## Periplasmic nitrate reductase, electron transfer subunit (napB), Campylobacter jejuni

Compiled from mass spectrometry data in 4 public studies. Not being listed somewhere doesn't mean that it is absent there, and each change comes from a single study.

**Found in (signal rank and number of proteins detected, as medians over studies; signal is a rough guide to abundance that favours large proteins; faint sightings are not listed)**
- cultured cells: #370 of 960 (3 studies, 15 to 530)

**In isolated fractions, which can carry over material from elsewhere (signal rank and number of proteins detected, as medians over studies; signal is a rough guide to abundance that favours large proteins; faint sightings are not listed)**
- extracellular vesicles: #11 of 38 (1 study)
- cultured cells, periplasm: #70 of 330 (1 study)